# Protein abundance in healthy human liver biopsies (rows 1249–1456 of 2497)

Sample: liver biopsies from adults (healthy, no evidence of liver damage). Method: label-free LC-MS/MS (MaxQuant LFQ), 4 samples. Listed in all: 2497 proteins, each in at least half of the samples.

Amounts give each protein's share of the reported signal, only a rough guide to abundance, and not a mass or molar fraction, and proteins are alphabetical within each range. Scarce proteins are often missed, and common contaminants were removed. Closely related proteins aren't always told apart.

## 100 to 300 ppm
HMGB3; IARS1; IDH3G; KHDRBS1; LUC7L2; MAPK1; NDUFS6; PRPSAP2; SLC25A3.

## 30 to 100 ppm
10E8 heavy chain variable region (A0A193CHR0); ABCA6; ABCB11; ABCF1; ACAD9; ACLY; ACOX3; ACP1; ACSM5; AFG3L2; AFMID; AHCYL1; AHSA1; ALYREF; AMACR; AMBP; AMPD2.
AOC3; API5; ARMT1; ARPC5L; ATAD1; ATL3; ATP11A; AUH; AZGP1; Enolase (B4DUJ6); 60 kDa heat shock protein, mitochondrial (B7Z532); BCO2; BID; BIN1; BOLA2; BTF3; C1S.
C8A; C8orf82; CACYBP; CAPN2; CARS1; CAVIN1; CD163; CFH; CLPB; CLPTM1; CMAS; COASY; COBLL1; CORO1A; CRYM; CTBP1; CTNND1.
CTSL; CYP4F11; CYP4F2; CYP8B1; CYRIB; DCTN1; DCTN2; DDAH2; DDRGK1; DDX3X; DDX6; DGAT1; DIAPH1; DKFZp686C11235; DNAJA2; DNM2; EIF3B.
EIF3D; EIF3M; EIF4A3; EIF4E; EIF5B; ESYT1; ETF1; FARSA; FKBP5; FLOT1; FLOT2; FN3KRP; FUBP1; FUBP3; FXN; G3BP1; G3BP2.
GARS1; GDI1; GGCT; GNE; GPS1; HACL1; HEL-S-273; HEXA; HLA-DRB1; HMGB2; HMGCS1; HNRNPDL; HOGA1; INF2; IPO5; IPO7; ITGB2.
KGD4; LIN7C; LRPAP1; LRRC47; LRRFIP1; LSM2; MAIP1; MCEE; METAP2; MIA2; MMAB; MPDZ; MRI1; NAT8; NDUFA10; NDUFS2; NDUFS3.
NONO; NRP1; NSF; NUCB2; OARD1; OTUB1; PABPC4; PACSIN2; PAK2; PCBD1; PDAP1; PDHA1; PEA15; PEPD; PFDN6; PHKB; PICALM.
PIN1; PLIN3; PMM2; PPM1A; PREP; PRODH2; PRPS2; PRXL2A; PSMD12; PSMD14; PTPA; PTRH2; PURA; PYGB; Q86U75; RAB21; RAB8A.
RALA; RARS1; RBM8A; RO60; RPA2; RPL21; RPL36; RPS27L; SAMHD1; SAMM50; SCAMP2; SCO1; SEC24D; SEC63; SEPTIN6; SERPINC1; SF3B2.
SH3BGRL; SHTN1; SLC29A1; SLC31A1; SNRPD3; SNTB1; SNX2; SNX5; SPATS2L; SRP72; SRRT; SRSF2; SRSF9; ST6GAL1; STBD1; STRAP; TMEM97.
TMX1; TNPO1; TNS1; TOM1; UBE2I; UBQLN1; UBR4; UGT1A9/UGT1A8; USP14; VARS1; VPS26A; VPS4B.